== Protein kinase domain-containing protein (VIT_17s0000g02010) in Vitis vinifera ==

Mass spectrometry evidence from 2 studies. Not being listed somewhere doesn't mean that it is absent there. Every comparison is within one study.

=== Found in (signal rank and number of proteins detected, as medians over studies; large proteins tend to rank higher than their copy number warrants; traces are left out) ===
* leaf petiole (Vitis vinifera with Grapevine red blotch virus) [rank 2800 of 4000 (1 study)]

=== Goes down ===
* berry mesocarp of Niagara Rosada grapevine | veraison vs pre-veraison | 18× (n=3)
* berry mesocarp of Niagara Rosada grapevine | post-veraison vs pre-veraison | 13× (n=3)